**FTN_1101, Uncharacterized protein in Francisella tularensis**

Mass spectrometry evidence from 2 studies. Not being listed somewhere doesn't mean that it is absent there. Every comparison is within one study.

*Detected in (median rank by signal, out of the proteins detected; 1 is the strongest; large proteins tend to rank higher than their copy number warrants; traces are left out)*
cultured cells: #490 of 1300 (1 study)

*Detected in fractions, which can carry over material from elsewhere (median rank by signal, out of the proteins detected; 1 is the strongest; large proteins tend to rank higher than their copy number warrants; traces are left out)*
cultured cells, membranes: #46 of 1100 (1 study)

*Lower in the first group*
membrane-enriched fraction of Francisella tularensis subsp. novicida U112 cultures; lpxD1 null mutant vs wild type, both at 18 °C: 2-fold (n=3)
membrane-enriched fraction of Francisella tularensis subsp. novicida U112 cultures; lpxD1 null mutant vs wild type, both at 21 °C: 1.7-fold (n=3)